Proteome of extracellular vesicles from the stromal vascular fraction of human liposuction fat (rows 1–197 of 394)

Adipose tissue obtained by liposuction from women was separated into a floating adipocyte fraction and the stromal vascular fraction, which holds preadipocytes, endothelial, immune and blood cells. Extracellular vesicles released from the stromal vascular fraction were isolated and analysed by label-free proteomics.

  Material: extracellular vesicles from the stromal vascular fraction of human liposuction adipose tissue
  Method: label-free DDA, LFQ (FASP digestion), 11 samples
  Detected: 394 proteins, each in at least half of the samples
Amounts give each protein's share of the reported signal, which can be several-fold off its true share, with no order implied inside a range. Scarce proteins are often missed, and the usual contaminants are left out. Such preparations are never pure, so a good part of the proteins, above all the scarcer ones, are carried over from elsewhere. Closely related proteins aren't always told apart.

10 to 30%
  FBN1 Fibrillin-1	annotated in: secreted and extracellular space

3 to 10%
  ACTB Actin, cytoplasmic 1	annotated in: cytoplasm and cytoskeleton
  ANXA2/ANXA2P2 Annexin A2	annotated in: secreted and extracellular space
  AOC3 Amine oxidase [copper-containing] 3	annotated in: cell membrane
  CAV1 Caveolin-1	annotated in: Golgi and cell membrane
  COL6A3 Collagen alpha-3(VI) chain	annotated in: secreted and extracellular space
  H4C1 Histone H4	annotated in: nucleus and chromosome
  HBB Hemoglobin subunit beta
  SLC4A1 Band 3 anion transport protein	annotated in: cell membrane and basolateral cell membrane

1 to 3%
  ANXA5 Annexin A5
  ANXA6 Annexin A6	annotated in: cytoplasm and melanosome
  CLTC Clathrin heavy chain 1	annotated in: cytoplasmic vesicle membrane and membrane
  COL6A1 Collagen alpha-1(VI) chain	annotated in: secreted and extracellular space
  DSP Desmoplakin	annotated in: cell junction and desmosome
  H3C15/H3-4/H3-3A/… Histone H3.2	annotated in: nucleus and chromosome
  HBA1 Hemoglobin subunit alpha

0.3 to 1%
  ACTN4 Alpha-actinin-4	annotated in: nucleus and cytoplasm
  AHNAK Neuroblast differentiation-associated protein AHNAK	annotated in: nucleus
  ALB Albumin	annotated in: secreted
  ANXA1 Annexin A1	annotated in: nucleus and cytoplasm
  APOA1 Apolipoprotein A-I	annotated in: secreted
  CD36 Platelet glycoprotein 4	annotated in: cell membrane and membrane raft
  CD59 CD59 glycoprotein	annotated in: cell membrane and secreted
  COL6A2 Collagen alpha-2(VI) chain	annotated in: secreted and extracellular space
  EPB42 Protein 4.2	annotated in: cell membrane and cytoplasm
  EPHX1 Epoxide hydrolase 1	annotated in: microsome membrane and endoplasmic reticulum
  GAPDH Glyceraldehyde-3-phosphate dehydrogenase	annotated in: cytoplasm and cytosol
  GNAI2 Guanine nucleotide-binding protein G(i) subunit alpha-2	annotated in: cytoplasm and cytoskeleton
  H2BC13/H2BC14/H2BC15/… Histone H2B type 1-L	annotated in: nucleus and chromosome
  HLA-DRA HLA class II histocompatibility antigen, DR alpha chain	annotated in: cell membrane and endoplasmic reticulum
  JUP Junction plakoglobin	annotated in: cell junction and adherens junction
  MVP Major vault protein	annotated in: cytoplasm and nucleus
  RPS27A/UBC Ubiquitin-ribosomal protein eS31 fusion protein	annotated in: cytoplasm and nucleus
  RTN4 Reticulon-4	annotated in: endoplasmic reticulum and cell membrane
  S100A9 Protein S100-A9	annotated in: secreted and cytoplasm
  SLC2A1 Solute carrier family 2, facilitated glucose transporter member 1	annotated in: cell membrane and melanosome
  STOM Stomatin	annotated in: cell membrane and cytoplasm

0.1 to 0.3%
  ACTA1 Actin, alpha skeletal muscle	annotated in: cytoplasm and cytoskeleton
  ADH1B/ADH1A All-trans-retinol dehydrogenase [NAD(+)] ADH1B	annotated in: cytoplasm
  ANK1 Ankyrin-1	annotated in: cytoplasm and cytoskeleton
  ANPEP Aminopeptidase N	annotated in: cell membrane
  ANXA11 Annexin A11	annotated in: cytoplasm and melanosome
  ANXA4 Annexin A4	annotated in: zymogen granule membrane
  ANXA7 Annexin A7
  ARG1 Arginase-1	annotated in: cytoplasm and cytoplasmic granule
  ATP1A1 Sodium/potassium-transporting ATPase subunit alpha-1	annotated in: cell membrane and basolateral cell membrane
  ATP2B4 Plasma membrane calcium-transporting ATPase 4	annotated in: cell membrane and cell projection
  AZGP1 Zinc-alpha-2-glycoprotein	annotated in: secreted
  BLMH Bleomycin hydrolase	annotated in: cytoplasm and cytoplasmic granule
  BSG Basigin	annotated in: melanosome and cell membrane
  CANX Calnexin	annotated in: endoplasmic reticulum and mitochondrion
  CAT Catalase	annotated in: peroxisome
  CAV2 Caveolin-2	annotated in: nucleus and cytoplasm
  CD47 Leukocyte surface antigen CD47	annotated in: cell membrane
  CD63 CD63 antigen	annotated in: cell membrane and lysosome
  CD81 CD81 antigen	annotated in: cell membrane and basolateral cell membrane
  CD9 CD9 antigen	annotated in: cell membrane and membrane
  CDH13 Cadherin-13	annotated in: cell membrane and cytoplasm
  EEF1A1P5/EEF1A1/EEF1A2 Putative elongation factor 1-alpha-like 3	annotated in: cytoplasm
  EHD2 EH domain-containing protein 2	annotated in: cell membrane and membrane
  ELANE Neutrophil elastase	annotated in: cytoplasmic vesicle and phagosome
  ENO1 Alpha-enolase	annotated in: cytoplasm and cell membrane
  FABP5 Fatty acid-binding protein 5	annotated in: cytoplasm and nucleus
  GYG1 Glycogenin-1	annotated in: cytoplasm and nucleus
  GYPA Glycophorin-A	annotated in: cell membrane
  HLA-DRB1 HLA class II histocompatibility antigen, DRB1 beta chain	annotated in: cell membrane and endoplasmic reticulum
  IGHG1 Immunoglobulin heavy constant gamma 1	annotated in: secreted and cell membrane
  ITGB1 Integrin beta-1	annotated in: cell membrane and cell projection
  LAMP1 Lysosome-associated membrane glycoprotein 1	annotated in: lysosome and endosome membrane
  LGALS7 Galectin-7	annotated in: cytoplasm and nucleus
  MYH9 Myosin-9	annotated in: cytoplasm and cytoskeleton
  MYO1C Unconventional myosin-Ic	annotated in: cytoplasm and nucleus
  OLFM4 Olfactomedin-4	annotated in: secreted and extracellular space
  PCYOX1 Prenylcysteine oxidase 1	annotated in: lysosome
  PRDX1 Peroxiredoxin-1	annotated in: cytoplasm and melanosome
  PRDX2 Peroxiredoxin-2	annotated in: cytoplasm
  S100A10 Protein S100-A10
  S100A6 Protein S100-A6	annotated in: nucleus and cytoplasm
  S100A8 Protein S100-A8	annotated in: secreted and cytoplasm
  SCARB2 Lysosome membrane protein 2	annotated in: lysosome
  SDCBP Syntenin-1	annotated in: cell junction and focal adhesion
  SPTA1 Spectrin alpha chain, erythrocytic 1	annotated in: cytoplasm and cytoskeleton
  SPTB Spectrin beta chain, erythrocytic	annotated in: cytoplasm and cytoskeleton
  SYPL1 Synaptophysin-like protein 1	annotated in: cytoplasmic vesicle membrane and melanosome
  TUBA1B/TUBA1C/TUBA4A Tubulin alpha-1B chain	annotated in: cytoplasm and cytoskeleton
  TUBB Tubulin beta chain	annotated in: cytoplasm and cytoskeleton
  VAT1 Synaptic vesicle membrane protein VAT-1 homolog	annotated in: cytoplasm and mitochondrion
  VIM Vimentin	annotated in: cytoplasm and cytoskeleton

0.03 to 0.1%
  ABCA8 ABC-type organic anion transporter ABCA8	annotated in: cell membrane and basolateral cell membrane
  ALDOA Fructose-bisphosphate aldolase A	annotated in: cytoplasm and myofibril
  ANO6 Anoctamin-6	annotated in: cell membrane
  ANXA3 Annexin A3
  APCS Serum amyloid P-component	annotated in: secreted
  APOC1 Apolipoprotein C-I	annotated in: secreted
  ARF1/ARF3/ARF5 ADP-ribosylation factor 1	annotated in: Golgi and synapse
  ASAH1 Acid ceramidase	annotated in: lysosome and secreted
  ATL3 Atlastin-3	annotated in: endoplasmic reticulum
  ATP1B3 Sodium/potassium-transporting ATPase subunit beta-3	annotated in: apical cell membrane and basolateral cell membrane
  ATP5F1B ATP synthase F(1) complex subunit beta, mitochondrial	annotated in: mitochondrion
  BANF1 Barrier-to-autointegration factor	annotated in: nucleus and chromosome
  CA1 Carbonic anhydrase 1	annotated in: cytoplasm
  CA4 Carbonic anhydrase 4	annotated in: cell membrane
  CALR Calreticulin	annotated in: endoplasmic reticulum and cytoplasm
  CD151 CD151 antigen	annotated in: cell membrane
  CD34 Hematopoietic progenitor cell antigen CD34	annotated in: membrane
  CD44 CD44 antigen	annotated in: cell membrane and cell projection
  CPNE3 Copine-3	annotated in: nucleus and cytoplasm
  CTSD Cathepsin D	annotated in: lysosome and melanosome
  CYB5R3 NADH-cytochrome b5 reductase 3	annotated in: endoplasmic reticulum and mitochondrion
  CYBB NADPH oxidase 2	annotated in: cell membrane
  CYBRD1 Plasma membrane ascorbate-dependent reductase CYBRD1	annotated in: cell membrane and apical cell membrane
  EPB41 Protein 4.1	annotated in: cytoplasm and cytoskeleton
  ESYT1 Extended synaptotagmin-1	annotated in: endoplasmic reticulum and cell membrane
  FABP4 Fatty acid-binding protein, adipocyte	annotated in: cytoplasm and nucleus
  FLNA Filamin-A	annotated in: cytoplasm and cell cortex
  FLOT2 Flotillin-2	annotated in: cell membrane and membrane
  FOLR2 Folate receptor beta	annotated in: cell membrane and secreted
  FTH1 Ferritin heavy chain	annotated in: cytoplasm and lysosome
  FTL Ferritin light chain	annotated in: cytoplasmic vesicle and autophagosome
  GNA11 Guanine nucleotide-binding protein subunit alpha-11	annotated in: cell membrane and cytoplasm
  GNAS Guanine nucleotide-binding protein G(s) subunit alpha isoforms short	annotated in: cell membrane
  GNB2 Guanine nucleotide-binding protein G(I)/G(S)/G(T) subunit beta-2	annotated in: cytoplasm and perinuclear region
  GSDMA Gasdermin-A	annotated in: cytoplasm and perinuclear region
  GSN Gelsolin	annotated in: cytoplasm and cytoskeleton
  H2AC14/H2AC12/H2AJ/… Histone H2A type 1-J	annotated in: nucleus and chromosome
  HBD Hemoglobin subunit delta
  HLA-A HLA class I histocompatibility antigen, A alpha chain	annotated in: cell membrane and endoplasmic reticulum
  HLA-DPA1 HLA class II histocompatibility antigen, DP alpha 1 chain	annotated in: cell membrane and endoplasmic reticulum
  HSP90AA1 Heat shock protein HSP 90-alpha	annotated in: nucleus and cytoplasm
  HSPA1B/HSPA1A Heat shock 70 kDa protein 1B	annotated in: cytoplasm and cytoskeleton
  HSPA5 Endoplasmic reticulum chaperone BiP	annotated in: endoplasmic reticulum and melanosome
  HSPA8 Heat shock cognate 71 kDa protein	annotated in: cytoplasm and melanosome
  HSPB1 Heat shock protein beta-1	annotated in: cytoplasm and nucleus
  IFITM3/IFITM1/IFITM2 Interferon-induced transmembrane protein 3	annotated in: cell membrane and late endosome membrane
  IGHA1 Immunoglobulin heavy constant alpha 1	annotated in: secreted and cell membrane
  IGHG3
  IGKV3-11
  ITGA1 Integrin alpha-1	annotated in: membrane
  ITGA6 Integrin alpha-6	annotated in: cell membrane
  ITGA7 Integrin alpha-7	annotated in: membrane
  ITGAM Integrin alpha-M	annotated in: cell membrane and membrane raft
  ITGAV Integrin alpha-V	annotated in: cell membrane and cell junction
  ITGB2 Integrin beta-2	annotated in: cell membrane and membrane raft
  KRT19 Keratin, type I cytoskeletal 19
  LAMC1 Laminin subunit gamma-1	annotated in: secreted and extracellular space
  LAMP2 Lysosome-associated membrane glycoprotein 2	annotated in: lysosome and endosome membrane
  LDHA L-lactate dehydrogenase A chain	annotated in: cytoplasm
  LGALS1 Galectin-1	annotated in: secreted and extracellular space
  LGALS3BP Galectin-3-binding protein	annotated in: secreted and extracellular space
  LNPEP Leucyl-cystinyl aminopeptidase	annotated in: cell membrane and secreted
  LNPK Endoplasmic reticulum junction formation protein lunapark	annotated in: endoplasmic reticulum
  LYZ Lysozyme C	annotated in: secreted
  M6PR Cation-dependent mannose-6-phosphate receptor	annotated in: lysosome
  MFAP5 Microfibrillar-associated protein 5	annotated in: secreted and extracellular space
  MGST1 Microsomal glutathione S-transferase 1	annotated in: endoplasmic reticulum and mitochondrion
  MPO Myeloperoxidase	annotated in: lysosome
  MSN Moesin	annotated in: cell membrane and cytoplasm
  MYADM Myeloid-associated differentiation marker	annotated in: membrane
  MYL12A/MYL12B Myosin regulatory light chain 12A
  MYL6 Myosin light polypeptide 6
  MYOF Myoferlin	annotated in: cell membrane and nucleus
  NCCRP1 F-box only protein 50	annotated in: cytoplasm
  P4HB Protein disulfide-isomerase	annotated in: endoplasmic reticulum and melanosome
  PDCD6 Programmed cell death protein 6	annotated in: endoplasmic reticulum and cytoplasmic vesicle
  PDGFRB Platelet-derived growth factor receptor beta	annotated in: cell membrane and cytoplasmic vesicle
  PGK1 Phosphoglycerate kinase 1	annotated in: cytoplasm and cytosol
  PKM Pyruvate kinase PKM	annotated in: cytoplasm and nucleus
  PKP1 Plakophilin-1	annotated in: cell junction and desmosome
  PSMA5 Proteasome subunit alpha type-5	annotated in: cytoplasm and nucleus
  PTPRC Receptor-type tyrosine-protein phosphatase C	annotated in: cell membrane and membrane raft
  RAB11B Ras-related protein Rab-11B	annotated in: recycling endosome membrane and cytoplasmic vesicle
  RAB1B/RAB1C Ras-related protein Rab-1B	annotated in: cytoplasm and membrane
  RAB5C Ras-related protein Rab-5C	annotated in: cell membrane and early endosome membrane
  RAB7A Ras-related protein Rab-7a	annotated in: cytoplasmic vesicle and phagosome membrane
  RAP1B/RAP1BL Ras-related protein Rap-1b	annotated in: cell membrane and cytoplasm
  RPN1 Dolichyl-diphosphooligosaccharide--protein glycosyltransferase subunit 1	annotated in: endoplasmic reticulum and melanosome
  RPN2 Dolichyl-diphosphooligosaccharide--protein glycosyltransferase subunit 2	annotated in: endoplasmic reticulum
  RRAS Ras-related protein R-Ras	annotated in: cell membrane
  RTN3 Reticulon-3	annotated in: endoplasmic reticulum and Golgi
  S100A11 Protein S100-A11	annotated in: cytoplasm and nucleus
  S100A4 Protein S100-A4	annotated in: secreted and nucleus
  SLC3A2 Amino acid transporter heavy chain SLC3A2	annotated in: apical cell membrane and cell membrane
  SLC44A2 Choline transporter-like protein 2	annotated in: cell membrane and mitochondrion
  SRI Sorcin	annotated in: cytoplasm and sarcoplasmic reticulum membrane
  SYNGR2 Synaptogyrin-2	annotated in: cytoplasmic vesicle membrane and cytoplasmic vesicle
  THY1 Thy-1 membrane glycoprotein	annotated in: cell membrane
  TICAM2/TMED7 TIR domain-containing adapter molecule 2	annotated in: cytoplasm and Golgi
  TMED10 Transmembrane emp24 domain-containing protein 10	annotated in: endoplasmic reticulum and Golgi
  TMED9 Transmembrane emp24 domain-containing protein 9	annotated in: endoplasmic reticulum and Golgi
  TMEM43 Transmembrane protein 43	annotated in: endoplasmic reticulum and nucleus
  TPM3 Tropomyosin alpha-3 chain	annotated in: cytoplasm and cytoskeleton
  XRCC5 X-ray repair cross-complementing protein 5	annotated in: nucleus and nucleolus
  YWHAE 14-3-3 protein epsilon	annotated in: nucleus and cytoplasm
  YWHAZ 14-3-3 protein zeta/delta	annotated in: cytoplasm and melanosome

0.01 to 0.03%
  A2M Alpha-2-macroglobulin	annotated in: secreted
  PRDX6 Peroxiredoxin-6	annotated in: cytoplasm and lysosome
  VDAC2 Non-selective voltage-gated ion channel VDAC2	annotated in: mitochondrion and membrane

Red-cell membrane proteins (band 3, protein 4.2, ankyrin-1, erythrocytic spectrin beta) and hemoglobins are prominent, so vesicles from erythrocytes make up a substantial part of this material. Vesicle markers such as CD9, CD81, CD59 and stomatin are present, alongside collagen VI and fibrillin-1 from the extracellular matrix.